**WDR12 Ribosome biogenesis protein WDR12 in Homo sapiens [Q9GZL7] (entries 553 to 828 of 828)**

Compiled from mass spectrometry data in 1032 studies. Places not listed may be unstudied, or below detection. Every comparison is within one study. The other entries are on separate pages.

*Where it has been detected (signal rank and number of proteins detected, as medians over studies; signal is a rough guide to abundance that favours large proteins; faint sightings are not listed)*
MRC-5 cells (Homo sapiens with Simian adenovirus Y25 with Severe acute respiratory syndrome coronavirus 2) [rank 3200 of 5900 (1 study)]
LGG275 astrocytoma cells [rank 3000 of 5300 (1 study)]
dermal fibroblasts [rank 3200 of 5800 (6 studies, 1900 to 4000)]
CD4+CCR6+ T cells [rank 2900 of 5000 (1 study)]
pancreatic islets [rank 3200 of 5800 (2 studies, 3100 to 3200)]
colorectal adenoma [rank 3000 of 5200 (2 studies, 2500 to 3500)]
dermal lymphatic endothelial cells [rank 2800 of 4600 (1 study)]
jejunal enteroids [rank 3400 of 6700 (1 study)]
aortic smooth muscle cells [rank 3000 of 5300 (1 study)]
PNT1A cells [rank 3100 of 5300 (1 study)]
skin [rank 2900 of 4700 (1 study)]
monocyte-derived macrophages [rank 3200 of 5800 (3 studies, 940 to 3700)]
transplanted colon organoids [rank 2900 of 4700 (1 study)]
bone marrow mesenchymal stromal cells [rank 3000 of 4800 (2 studies, 2500 to 3500)]
bronchial epithelial cells (Homo sapiens with Severe acute respiratory syndrome coronavirus 2) [rank 3100 of 5400 (1 study)]
placenta barrier model [rank 3600 of 7000 (1 study)]
bronchial epithelial cells [rank 3200 of 5500 (1 study)]
pelvis [rank 3200 of 5400 (1 study)]
pluripotent stem cell-derived neurons [rank 2800 of 4100 (1 study)]
microglia [rank 3700 of 7200 (1 study)]
craniopharyngioma [rank 3200 of 5300 (1 study)]
hepatocytes [rank 3200 of 5200 (1 study)]
skull [rank 3100 of 5100 (1 study)]
2-cell embryo [rank 3400 of 6100 (1 study)]
HFFF2 cells [rank 3600 of 6700 (1 study)]
tumor [rank 3500 of 6200 (1 study)]
colon [rank 3300 of 5600 (2 studies, 2600 to 4100)]
prostate cancer organoids [rank 3800 of 7100 (1 study)]
KM12L4a cells [rank 3400 of 5600 (1 study)]
primary hepatocytes [rank 3300 of 5400 (2 studies, 3200 to 3300)]
vertebra [rank 3500 of 5700 (1 study)]
iPSC-derived midbrain dopaminergic neurons [rank 3800 of 6800 (2 studies, 3700 to 3900)]
colon mucosa [rank 3300 of 4900 (1 study)]
dentate gyrus [rank 3300 of 4900 (1 study)]
exocrine pancreas parenchyma [rank 3600 of 5900 (1 study)]
iPSC-derived dopaminergic neurons [rank 4400 of 8800 (1 study)]
articular chondrocytes [rank 4000 of 7200 (1 study)]
liver [rank 3600 of 5600 (4 studies, 3000 to 4500)]
gingival fibroblasts (Homo sapiens with Human alphaherpesvirus 1) [rank 3500 of 5200 (1 study)]
colon goblet cells [rank 4000 of 6800 (1 study)]
double-positive cells [rank 3700 of 5800 (1 study)]
MD55A3 cells [rank 4200 of 7700 (1 study)]
pancreatic neuroendocrine neoplasm [rank 4100 of 7000 (1 study)]
retinal pigment epithelium [rank 4100 of 7100 (1 study)]
bone marrow plasma cells [rank 3800 of 5900 (1 study)]
neurons [rank 3800 of 5800 (1 study)]
skin organoid epidermis [rank 4200 of 7100 (1 study)]
pelvis bone marrow [rank 3700 of 5500 (1 study)]
kidney [rank 4000 of 6400 (1 study)]
VL-17A cells [rank 4000 of 6100 (1 study)]
thoracic aorta [rank 4200 of 6800 (1 study)]
germinal vesicle oocytes [rank 4100 of 6000 (1 study)]
synovial fibroblasts [rank 4100 of 6000 (1 study)]
prefrontal cortex [rank 5900 of 8500 (1 study)]

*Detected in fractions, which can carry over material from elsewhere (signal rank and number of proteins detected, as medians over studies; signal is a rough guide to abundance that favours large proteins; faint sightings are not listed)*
HCT116 cells, nucleoli [rank 160 of 970 (1 study)]
naive pluripotent stem cells, chromatin [rank 400 of 5600 (1 study)]
HEK293 cells, chromatin [rank 360 of 4500 (1 study)]
U2OS cells, microtubule-enriched residue [rank 320 of 2800 (1 study)]
HEK293 cells, Sarkosyl-soluble fraction [rank 440 of 3300 (1 study)]
HEK293F cells, cytosol [rank 420 of 2900 (1 study)]
foreskin fibroblasts, nucleus [rank 520 of 4500 (1 study)]
RPE1 cells, chromatin [rank 540 of 4600 (1 study)]
HCT116 cells, nucleus [rank 440 of 3100 (2 studies, 240 to 650)]
KBM-7 cells, chromatin [rank 490 of 3200 (1 study)]
SW480 cells, culture medium [rank 620 of 5100 (1 study)]
HCT116 cells, culture medium [rank 430 of 2500 (1 study)]
Huh7 cells, nucleus [rank 580 of 4200 (1 study)]
MHCCLM3 cells, extracellular vesicles [rank 350 of 1500 (1 study)]
keratinocytes, integrin adhesion complexes [rank 390 of 1500 (1 study)]
U2OS cells, chromatin [rank 690 of 4100 (2 studies, 280 to 1100)]
metastatic melanoma tissue, extracellular vesicles [rank 860 of 6000 (1 study)]
Jurkat cells, extracellular vesicles [rank 670 of 3600 (1 study)]
U2OS cells, nucleus [rank 620 of 3100 (1 study)]
LS1034 cells, culture medium [rank 860 of 5700 (1 study)]
Expi293F cells, extracellular vesicles [rank 640 of 2900 (1 study)]
MIHA cells, extracellular vesicles [rank 520 of 1800 (1 study)]
iPSC-derived cardiac fibroblast matrix, decellularized extracellular matrix [rank 980 of 5700 (1 study)]
engineered vascular tissue, ECM-enriched extract (guanidine) [rank 1200 of 7800 (1 study)]
NCI-H358 tumoroids, extracellular matrix extract [rank 720 of 2500 (1 study)]
SU-DHL-5 cells, chromatin [rank 840 of 3400 (1 study)]
HEK293F cells, nucleus [rank 1100 of 5100 (1 study)]
H1299 cells, nuclear inclusions [rank 930 of 3300 (1 study)]
pancreatic ductal adenocarcinoma cells, secretome [rank 900 of 3100 (1 study)]
fibroblasts, nucleus [rank 1400 of 6600 (1 study)]
lung cancer cell lines, culture medium [rank 1100 of 4100 (1 study)]
NGP cells, plasma membrane [rank 1300 of 5500 (1 study)]
fibroblasts, nucleus (Homo sapiens with Murine respirovirus) [rank 1400 of 6600 (1 study)]
HEK293T cells, microsomes [rank 1400 of 6400 (1 study)]
pancreatic cancer cell lines, culture medium [rank 1200 of 4100 (1 study)]
neuroblastoma xenograft, plasma membrane [rank 1200 of 4400 (1 study)]
retina, lysis buffer extract [rank 1300 of 4400 (1 study)]
Huh7 cells, cytoplasm [rank 1600 of 5700 (1 study)]
K562 cells, NP-40-soluble fraction [rank 1500 of 5400 (1 study)]
engineered vascular tissue, soluble extract [rank 1900 of 8100 (1 study)]
IMR-90 cells, insoluble fraction [rank 2100 of 7300 (1 study)]

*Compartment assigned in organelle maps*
nucleus [U2OS cells, NCI-H1568 cells, NCI-H1975 cells, NCI-H2009 cells, Flp-In 293 cells, SGBS adipocytes, iNeurons, CFBE41o- cells]

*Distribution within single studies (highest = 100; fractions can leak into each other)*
HCC2157 cells 100, HCC1599 cells 72, MDA-MB-231 cells 62, BT-549 cells 58, down to MDA-MB-468 cells 45
induced pluripotent stem cells 100, neural progenitor cells 21
induced pluripotent stem cells 100, embryoid bodies 76, foreskin fibroblasts 40
SU.86.86 cells 100, KYSE-270 cells 86, COR-L24 cells 36, TT cells 13
embryonic stem cells 100, 2102Ep cells 86, foreskin fibroblasts 9
induced pluripotent stem cells 100, iPSC-derived endothelial cells 29, HUVEC 27
HCT116 cells 100, U2OS cells 83, HEK293T cells 69, RPE1 cells 37
HepG2 cells 100, HLF cells 66, HLE cells 65, PLC/PRF/5 cells 65, down to SNU-387 cells 20
BLM cells 100, Jurkat cells 80, SK-MEL-147 cells 64, NCI-H2030 cells 57, down to MCF7 cells 29
AsPC-1 cells 100, HPAC cells 77, SW1990 cells 46, MIA PaCa-2 cells 41, down to Panc 10.05 cells 38
HepG2 cells 100, HLF cells 65, PLC/PRF/5 cells 65, HLE cells 65, down to SNU-387 cells 20
ES-2 cells 100, JHOC-5 cells 91, NIH:OVCAR-3 cells 77, IGROV1 cells 77, down to CaOV3 cells 46
fractions of HEK293T cells: microsomes 100, whole 46, REEP5-positive ER membrane vesicles 37
fractions of MDA-MB-231 cells: small extracellular vesicles 100, large extracellular vesicles 46, blebbisomes 43, motile vesicles 16

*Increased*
dBET6-resistant vs parental [human A1847 ovarian cancer cells]: 1.6x (n=4)
thalidomide-degrader-resistant vs parental [human A1847 ovarian cancer cells]: 1.8x (n=4)
actinomycin D + nutlin-3a vs untreated [human A549 lung carcinoma cells (lysate)]: 3.4x (n=3)
HIV-1 and SARS-CoV-2 co-infection vs mock [primary human brain astrocytes cultured from healthy cortical tissue]: 1.3x (n=3)
EBV infection (2 days) vs uninfected [primary B cells isolated from human peripheral blood and cultured]: 2.1x (n=3)
EBV infection (4 days) vs uninfected [primary B cells isolated from human peripheral blood and cultured]: 1.6x (n=3)
EBV infection (7 days) vs uninfected [primary B cells isolated from human peripheral blood and cultured]: 1.4x (n=3)
TNFa-mix vs untreated [human Caco-2 cells]: 1.8x (n=6)
alpha variant SARS-CoV-2 (7 days) vs not infected [human Calu-3 lung adenocarcinoma cells]: 1.3x (n=3)
colorectal cancer tumor vs adjacent normal tissue [colon tissue from colorectal cancer patients]: 3.9x (n=45)
colorectal adenocarcinoma vs matched benign colonic mucosa [colorectal adenocarcinoma tissue of colorectal cancer patients vs colonic mucosa of colorectal cancer patients]: 2.5x (n=15)
invasive carcinoma vs FOXJ1-negative epithelium [laser-microdissected epithelial cells from human fallopian tube lesions and high-grade serous carcinoma]: 2.1x (n=6)
MG132 vs DMSO in cysteine-free medium [human HEK293T cells]: 1.9x (n=4)
PNPLA3-I148M vs wild-type PNPLA3 [human Hep3B hepatoma cells with endogenous PNPLA3 (HiBiT-tagged)]: 1.4x (n=8)
narciclasine (24 h) vs DMSO [human HMC3 microglial cells]: 1.6x (n=3)
FAM134A/B/C, TEX264 and CCPG1 quintuple knockout vs wild type [day-12 induced neurons derived from human H9 embryonic stem cells]: 1.3x (n=3)
ATG12 knockout vs wild type [day-12 induced neurons derived from human H9 embryonic stem cells]: 1.6x (n=3)
iPSC 201B7 vs parental dermal fibroblasts [human induced pluripotent stem cells 201B7 vs human dermal fibroblasts HDF1388 in culture]: 3.4x (n=3)
hepatocellular carcinoma tumor vs adjacent non-tumor tissue [liver tissue from patients with hepatocellular carcinoma]: 3.7x (n=124)
hepatocellular carcinoma tumor vs adjacent non-tumorous liver [immune cell-depleted cell pellets (tumor, hepatocyte and stromal cells) from liver tissue of patients with hepatocellular carcinoma]: 2.7x (n=29)
lung tumor vs normal tumor-adjacent tissue [lung tissue of non-small cell lung cancer patients]: 1.7x (n=25)
stimulation (anti-CD3/CD28, IL-12, IL-18, 18 h) vs IL-2 only [IL-2 expanded human MAIT cells isolated from blood and cultured]: 2.2x (n=4)
IGF1 supplementation vs none, day 3 of differentiation [primary human myotubes differentiated in culture from skeletal muscle myoblasts in serum-free medium]: 1.6x (n=4)
day 10 vs day 1 of differentiation, without IGF1 [primary human myotubes differentiated in culture from skeletal muscle myoblasts in serum-free medium]: 1.8x (n=4)
day 10 vs day 1 of differentiation, with IGF1 [primary human myotubes differentiated in culture from skeletal muscle myoblasts in serum-free medium]: 1.7x (n=4)
signet ring carcinoma cells vs non-cancerous epithelial cells [laser-microdissected cells from formalin-fixed prostate tissue of a patient with signet ring cell carcinoma]: 1.7x (n=3)
12 h after enzymatic dissociation vs undissociated monolayer [human induced pluripotent stem cell-derived retinal pigment epithelium monolayers]: 1.8x (n=3)
48 h after enzymatic dissociation vs undissociated monolayer [human induced pluripotent stem cell-derived retinal pigment epithelium monolayers]: 2.1x (n=3)
KSFM vs MEM culture medium in RWPE-1 cells [human RWPE-1 benign prostate epithelial cells]: 1.5x (n=3)
chronic vs acute stimulation at day 6 [in vitro stimulated primary human T cells]: 2.3x (n=3)
chronic vs acute stimulation at day 8 [in vitro stimulated primary human T cells]: 3.7x (n=3)
H2O2 (60 min) vs untreated [chromatin fraction of human U2OS cells]: 1.6x (n=4)

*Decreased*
osteogenic induction for 14 days vs growth medium (day 0), mock control cells [human ASC/TERT1 adipose-derived mesenchymal stem cells carrying an empty vector]: 1.7x (n=3)
day 25 vs day 0 of differentiation [human cerebral organoids derived from stem cells]: 1.6x (n=4)
day 43 vs day 0 of differentiation [human cerebral organoids derived from stem cells]: 1.9x (n=4)
day 70 vs day 0 of differentiation [human cerebral organoids derived from stem cells]: 2.4x (n=4)
day 120 vs day 0 of differentiation [human cerebral organoids derived from stem cells]: 2.4x (n=4)
cortical organoids (IDMA medium) vs undifferentiated iPSCs [10-week cortical organoids differentiated from human induced pluripotent stem cells vs human induced pluripotent stem cells (UCLiOO017-A-1 line)]: 6.3x (n=3)
cortical organoids (BrainPhys medium) vs undifferentiated iPSCs [10-week cortical organoids differentiated from human induced pluripotent stem cells vs human induced pluripotent stem cells (UCLiOO017-A-1 line)]: 21x (n=3)
STM METTL3 inhibitor vs DMSO [cultured human cells]: 1.5x (n=4)
14 days of differentiation (PBS) vs undifferentiated [human neural stem cells differentiated in culture for 14 days vs human neural stem cells in culture]: 1.7x (n=3)
3D bioreactor vs 2D plate culture, supermeres [conditioned medium of human DiFi colorectal cancer cells]: quantified only in Supermere 2D (n=3)
embryoid bodies vs iPSCs [embryoid bodies differentiated from human hi12 iPSCs vs human hi12 induced pluripotent stem cells]: 1.3x (n=3)
orthochromatic stage vs polychromatophilic stage [FACS-sorted erythroid cells from in vitro differentiation of human CD34+ hematopoietic stem and progenitor cells]: 1.7x (n=4)
YRDC knockdown vs control knockdown, both in high threonine medium [human GSC456 glioblastoma stem cells]: 1.4x (n=4)
gefitinib-resistant HCC827/GR vs parental HCC827 [human HCC827 lung adenocarcinoma cells]: 1.9x (n=3)
chronic heat stress 39 °C for 4 days vs 37 °C, Hsp90α knockout [human HEK293T cells]: 1.8x (n=3)
chronic heat stress 39 °C for 4 days vs 37 °C, Hsp90β knockout [human HEK293T cells]: 1.6x (n=3)
day 12 of hepatogenic differentiation vs day 0 undifferentiated [human induced pluripotent stem cells undergoing hepatogenic differentiation]: 4.5x (n=4)
day 12 of HC3X differentiation vs day 0 undifferentiated [human induced pluripotent stem cells undergoing hepatogenic differentiation]: 6.3x (n=4)
sodium butyrate (0.5 mM, 5 days) vs undifferentiated [human HL-60 clone 15 cells]: 1.9x (n=4)
sodium butyrate plus IL-5 (5 days) vs undifferentiated [human HL-60 clone 15 cells]: 1.7x (n=4)
25 µM mitragynine (24 h) vs DMSO vehicle [human HT-29 colorectal adenocarcinoma cells]: 1.7x (n=5)
ionizing radiation-induced senescence vs proliferating cells [human hTERT RPE-1 retinal pigment epithelial cells]: 2x (n=4)
day 7 vs day 0 of differentiation [human imBMEP-A immortalized bone marrow erythroid progenitor cells]: 2.8x (n=8)
replicative senescent vs proliferative, both ATP-supplemented [NP-40-soluble fraction of human IMR90 lung fibroblasts]: 1.6x (n=4)
induced hepatocytes vs iPSCs, both control [induced hepatocytes differentiated from human iPSCs in culture vs human induced pluripotent stem cells]: 2x (n=5)
Ngn2-induced neurons (18 days) vs hiPSCs [human hiPSC-derived Ngn2-induced neurons vs human hiPSCs]: 2.3x (n=2)
day 2 vs day 0 of neuronal differentiation [H9 human embryonic stem cells differentiating into induced neurons by NGN2 induction]: 1.4x (n=2)
day 4 vs day 0 of neuronal differentiation [H9 human embryonic stem cells differentiating into induced neurons by NGN2 induction]: 2.3x (n=2)
day 6 vs day 0 of neuronal differentiation [H9 human embryonic stem cells differentiating into induced neurons by NGN2 induction]: 2.8x (n=2)
day 8 vs day 0 of neuronal differentiation [H9 human embryonic stem cells differentiating into induced neurons by NGN2 induction]: 3.1x (n=2); this study has 2 more such comparisons
9 days of differentiation vs undifferentiated iPSCs [human iPSC-derived NGN2-induced glial-free excitatory neurons (igNeurons) differentiated from iPSCs]: 3x (n=3)
day 40 neurons vs undifferentiated iPSCs [human iPSC-derived NGN2-induced glial-free excitatory neurons (igNeurons) differentiated from iPSCs]: 3.2x (n=3)
day 7 of neuronal induction vs undifferentiated iPSCs [human iPSC-derived cells carrying doxycycline-inducible NGN2, cultured feeder-free]: 4.4x (n=3)
day 14 of neuronal induction vs undifferentiated iPSCs [human iPSC-derived cells carrying doxycycline-inducible NGN2, cultured feeder-free]: 5.5x (n=3)
day 60 vs day 5 of maturation, wild type [human iPSC-derived cardiomyocytes]: 3.6x (n=3)
day 60 vs day 5 of maturation, cTnC D65A mutant [human iPSC-derived cardiomyocytes]: 5.7x (n=3)
iPSC-derived endothelial cells (day 21) vs undifferentiated iPSCs [human iPSC-derived endothelial cells vs human induced pluripotent stem cells]: 2.6x (n=3)
day 17 of differentiation vs day 0 [human induced pluripotent stem cells differentiated into keratinocytes in culture]: 4.4x (n=5)
day 7 of neuronal differentiation vs undifferentiated iPSCs [human KOLF2.1J iPSCs differentiated into neurons in culture]: 2.1x (n=5)
day 10 of neuronal differentiation vs undifferentiated iPSCs [human KOLF2.1J iPSCs differentiated into neurons in culture]: 3.3x (n=5)
day 14 of neuronal differentiation vs undifferentiated iPSCs [human KOLF2.1J iPSCs differentiated into neurons in culture]: 3.9x (n=5)
day 21 of neuronal differentiation vs undifferentiated iPSCs [human KOLF2.1J iPSCs differentiated into neurons in culture]: 4.5x (n=5)
day 28 of neuronal differentiation vs undifferentiated iPSCs [human KOLF2.1J iPSCs differentiated into neurons in culture]: 5.6x (n=5)
day 5 vs day 0 of doxycycline-induced NGN3 differentiation [human NGN3-inducible iPSC-derived neurons (NGN3m line) differentiated in culture]: 1.7x (n=3)
day 4 of differentiation vs day 0 iPSCs [human Ff-I01 iPSCs differentiated into hepatocyte-like cells in 2D culture]: 1.8x (n=2)
day 7 of differentiation vs day 0 iPSCs [human Ff-I01 iPSCs differentiated into hepatocyte-like cells in 2D culture]: 1.5x (n=3)
day 9 of differentiation vs day 0 iPSCs [human Ff-I01 iPSCs differentiated into hepatocyte-like cells in 2D culture]: 2.1x (n=3)
day 11 of differentiation vs day 0 iPSCs [human Ff-I01 iPSCs differentiated into hepatocyte-like cells in 2D culture]: 2.4x (n=3); this study has 3 more such comparisons
differentiation day 4 (96 h) vs proliferating myoblasts (day -1) [immortalized human KM155C25 skeletal muscle satellite cells]: 1.5x (n=3)
lymphocyte-rich hepatocellular carcinoma vs adjacent normal tissue [formalin-fixed paraffin-embedded liver tissue from patients with hepatocellular carcinoma]: 1.6x (n=13)
10 nM R1881 vs ethanol vehicle [human LNCaP cells grown in charcoal-stripped serum medium]: 1.8x (n=3)
day 15 of differentiation vs day 0, wild type [human LUHMES cells differentiated towards neurons in culture]: 8.2x (n=3)
TGF-β1 (10 days) vs untreated [human MCF10A cells]: 1.5x (n=2)
palbociclib (7 days) vs DMSO, in serum-containing medium [human MDA-MB-231 breast cancer cells]: 2.6x (n=2)
palbociclib (7 days) vs DMSO, serum-free medium for the last 24 h [human MDA-MB-231 breast cancer cells]: 1.9x (n=3)
palbociclib (7 days) vs DMSO [serum-free culture medium of human MDA-MB-231 breast cancer cells]: 1.5x (n=3)
MDA-MB-231 triple-negative breast cancer cells vs non-tumorigenic MCF-10A cells [human MDA-MB-231 breast cancer cells vs human MCF-10A breast epithelial cells]: 1.7x (n=9)
neural progenitor cells vs pluripotent stem cells [neural progenitor cells differentiated from human induced pluripotent stem cells vs human induced pluripotent stem cells]: 4.4x (n=6)
day 21 neural stem cells vs day 0 iPSCs [3D neural stem cell spheroids derived from human SBAD2 iPSCs by neural induction vs human SBAD2 induced pluripotent stem cells]: 3x (n=5)
day 3 vs day 0 of neuronal induction, 2D culture [human ReNcell neural stem cells differentiated into neurons]: 2.1x (n=2)
day 8 vs day 0 of neuronal induction, 2D culture [human ReNcell neural stem cells differentiated into neurons]: 2.4x (n=2)
day 18 vs day 0 of neuronal induction, 2D culture [human ReNcell neural stem cells differentiated into neurons]: 2.3x (n=2)
day 3 vs day 0 of neuronal induction, 3D culture [human ReNcell neural stem cells differentiated into neurons]: 1.7x (n=2); this study has 2 more such comparisons
palbociclib alone (enlarged) vs palbociclib plus Torin1 for 6 days [human RPE1 cells arrested in G1 with palbociclib]: 1.3x (n=3)
CTCF degradation by IAA (48 h) vs untreated [human SEM B-cell acute lymphoblastic leukemia cells carrying an auxin-inducible degron on CTCF]: 1.4x (n=3)
retinoic acid (7 days) vs vehicle [human SH-SY5Y neuroblastoma cells]: 2.6x (n=3)
differentiated vs undifferentiated, wild type [human SH-SY5Y neuroblastoma cells]: 3x (n=3)
retinoic acid in 10% FBS for 6 days vs undifferentiated [human SH-SY5Y neuroblastoma cells]: 1.9x (n=3)
retinoic acid then retinoic acid plus TPA in 10% FBS for 6 days vs undifferentiated [human SH-SY5Y neuroblastoma cells]: 1.8x (n=3)
retinoic acid in 3% FBS for 6 days vs undifferentiated [human SH-SY5Y neuroblastoma cells]: 1.9x (n=3)
retinoic acid then retinoic acid plus TPA in 3% FBS for 6 days vs undifferentiated [human SH-SY5Y neuroblastoma cells]: 1.8x (n=3)
8 days vs 0 min of differentiation [human pluripotent stem cells differentiating into cerebral organoids]: 1.4x (n=4)
oxaliplatin vs untreated, both with OGT knockdown [human SW620 colorectal cancer cells]: 3x (n=3)
TNF plus cycloheximide (4 h) vs before treatment [culture supernatant of human THP-1 cells]: 2.8x (n=4)
PMA-differentiated M0 macrophages vs undifferentiated THP-1 monocytes [PMA-differentiated human THP-1 macrophages vs human THP-1 cells]: 2.2x (n=3)
2% DMSO vs N2B27 medium without DMSO [human naive pluripotent stem cells differentiated in 2D culture toward trophectoderm]: 1.6x
DON vs untreated [human U1 promonocytic cells latently infected with HIV-1]: 1.3x (n=3)
DON plus prostratin vs untreated [human U1 promonocytic cells latently infected with HIV-1]: 1.3x (n=3)
DON vs untreated [human U937 promonocytic cells]: 1.3x (n=3)
DON plus prostratin vs untreated [human U937 promonocytic cells]: 1.3x (n=3)
1 nM R1881 for 28 h vs DMSO [human VCaP prostate cancer cells after 2 days in hormone-deprived medium]: 1.5x (n=3)
aging vs control [human WI-38 fibroblast cells]: 1.7x

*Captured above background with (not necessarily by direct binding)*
BirA*-TLK2 pull-down vs BirA* alone [streptavidin pull-downs of biotinylated proteins from human AD-293 cells transiently expressing BirA* fusions, grown with biotin]: 2.4x (n=9)
TCL1A antibody pull-down vs IgG isotype control [immunoprecipitates from human chronic lymphocytic leukemia cells vs immunoprecipitates from human B-cell lysates]: quantified only in CLL TCL1A IP (n=3)
GFP-ELOF1 pull-down vs GFP alone, after UV [GFP pull-downs from chromatin-enriched fractions of human cells]: 20x (n=4)
mutant GFP-ELOF1 pull-down vs GFP alone, after UV [GFP pull-downs from chromatin-enriched fractions of human cells]: 45x (n=4)
45S rRNA FISH+ labeling vs control [streptavidin pull-downs of biotinylated proteins from fixed human cultured cells]: 2.9x (n=3)
ADAR1 p110 wild-type bait vs GFP control bait, interferon treated [tagged-bait pull-downs from human Flp-In T-REx 293 cells]: 19x (n=3)
ADAR1 p150 wild-type bait vs GFP control bait, interferon treated [tagged-bait pull-downs from human Flp-In T-REx 293 cells]: 12x (n=3)
UTP4-GFP pull-down vs control [anti-GFP pull-downs from human HCT116 cells]: 5.4x (n=3)
PES1-GFP pull-down vs untagged control [anti-GFP pull-downs from human HCT116 cells]: 14x (n=5)
RPN11-tag pull-down vs untagged wild-type control, both crosslinked [streptavidin pull-downs from human HCT116 cells]: 4.5x (n=2)
RPN11-biotin pull-down vs untagged wild-type control, not crosslinked [streptavidin pull-downs from human HCT116 cells]: 4.7x (n=2)
full-length RNPS1-TurboID vs NLS-TurboID control [streptavidin pull-downs of biotinylated proteins from human HEK293 Flp-In T-REx cells expressing FLAG-TurboID constructs]: quantified only in RNPS1 full-length (n=4)
anti-CCT3 IP vs mock IgG IP, nuclear fraction [pull-downs from the nuclear fraction of DSP-crosslinked human HEK293-F cells]: quantified only in nucleus CCT3 (n=4)
BmTyr with Cu labeling vs untransfected [human HEK293T cells, nucleus proximity-labeling samples]: 4.7x (n=3)
3xFLAG-PDCD11 pull-down vs empty FLAG vector, with non-targeting siRNA [anti-FLAG pull-downs from human HEK293T cells]: quantified only in PDCD11 siCTRL (n=3)
3xFLAG-RRP1B pull-down vs empty FLAG vector, with non-targeting siRNA [anti-FLAG pull-downs from human HEK293T cells]: quantified only in RRP1B siCTRL (n=3)
wild-type 3xFLAG-RPAP3 pull-down vs empty FLAG vector [anti-FLAG pull-downs from human HEK293T cells]: quantified only in RPAP3 WT (n=3)
ZBTB7A-GFP pull-down vs GFP alone [anti-GFP chromatin pull-downs from human HEK293T cells with doxycycline-induced GFP-tagged protein]: quantified only in ZBTB7A-GFP (n=2)
CEP70 CC1-2 fragment pull-down vs RAF1 control pull-down [anti-FLAG pull-downs from human HEK293T cells transfected with N-terminal Strep-Flag-tagged constructs]: 23x (n=6)
FLAG-SpCas9 wild type pull-down vs FLAG empty vector [anti-FLAG pull-downs from human HEK293T cells]: 2.4x (n=3)
Flag-YTHDC1 pull-down vs empty vector pull-down [anti-FLAG pull-downs from human HEK293T cells]: 3.6x (n=3)
His6-Max pull-down vs His6-GFP control pull-down [His6-tagged bait pull-downs on m-IMAC columns from human MCF-7 cell lysate]: 2.9x (n=3, technical repeats)
poly(I:C) vs poly(C) [nucleic acid affinity pull-downs from lysates of human THP-1 cells]: 11x (n=4)

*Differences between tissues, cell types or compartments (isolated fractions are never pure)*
embryonal carcinoma cells vs foreskin fibroblasts [Homo sapiens]: 10x higher (n=3)
cancer-associated fibroblasts vs cancer cell lines [Homo sapiens]: 2.4x lower (n=3)
isolated cerebral vessels vs bulk cortical tissue [cortical brain tissue of healthy adult humans]: 4.7x higher (n=4)
nucleus vs cytoplasm in mock-infected cells [Homo sapiens cultured cells]: 31x higher (n=4)
supermeres vs extracellular vesicle pellet, 3D culture [conditioned medium of human DiFi colorectal cancer cells]: quantified only in EV pellet 3D (n=3)
embryonic stem cells vs foreskin fibroblasts [Homo sapiens]: 11x higher (n=3)
FOXJ1-positive vs FOXJ1-negative epithelium [laser-microdissected epithelial cells from human fallopian tube lesions and high-grade serous carcinoma]: 1.8x lower (n=25)
fibroblasts vs embryonic stem cells [Homo sapiens]: 1.8x lower (n=3)
fibroblasts vs iPSCs [Homo sapiens]: 2.5x lower (n=3)
foreskin fibroblasts vs H9 embryonic stem cells [Homo sapiens]: 1.5x lower (n=3)
foreskin fibroblasts vs HS980 embryonic stem cells [Homo sapiens]: 1.6x lower (n=3)
nuclear vs cytoplasmic fraction, mock-infected [Homo sapiens foreskin fibroblasts]: 30x higher (n=3)
HCT116 vs HCT15 cells, both with BSA vehicle [Homo sapiens]: 2.3x higher (n=6)
nuclear fraction vs cytoplasmic fraction [Homo sapiens HEK293F cells]: 2.9x higher (n=4)
microsomes vs cell lysate [human HEK293T cells expressing cleavable epitope-tagged REEP5]: 1.8x higher (n=3)
HepG2 cells vs PH5CH hepatocytes [Homo sapiens]: 3.3x higher (n=3)
HLE cells vs PH5CH hepatocytes [Homo sapiens]: 2.2x higher (n=3)
HUVECs vs iPSCs [Homo sapiens]: 2.9x lower (n=3)
neurites vs somata, wild-type ZNF804A [Homo sapiens iPSC-derived cortical neurons]: 2.5x lower (n=5)
KURAMOCHI vs NIHOVCAR3 cells [Homo sapiens]: 1.6x lower (n=6)
liver sinusoidal endothelial cells vs hepatocytes [Homo sapiens]: 3.1x higher (n=3)
MCF-7 vs HEK293 cells [Homo sapiens]: 1.8x lower (n=3)
MoVes vs small EVs [extracellular vesicles from human MDA-MB-231 breast cancer cells]: 6.1x lower (n=3)
hSYN1::dTomato+ neurons vs SOX2::EGFP+ progenitors at day 40 [Homo sapiens]: 1.7x lower (n=3)
hSYN1::dTomato+ neurons vs SOX2::EGFP+ progenitors at day 60 [Homo sapiens]: 1.6x lower (n=3)
PC3 vs 22RV1 cells, both vehicle controls in full medium [Homo sapiens]: 3.2x higher (n=2)
RKO cells vs iPSCs [Homo sapiens]: 1.4x lower (n=3)

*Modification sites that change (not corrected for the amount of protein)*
T221 phosphorylation (Q9GZL7): DYRK1A(WT)-SFB overexpression vs parental [human RPE-1 retinal pigment epithelial cells]: 1.4x higher (n=4)
T221 phosphorylation (Q9GZL7): kinase-dead DYRK1A(K188R)-SFB vs wild-type DYRK1A-SFB overexpression [human RPE-1 retinal pigment epithelial cells]: 1.8x lower (n=4)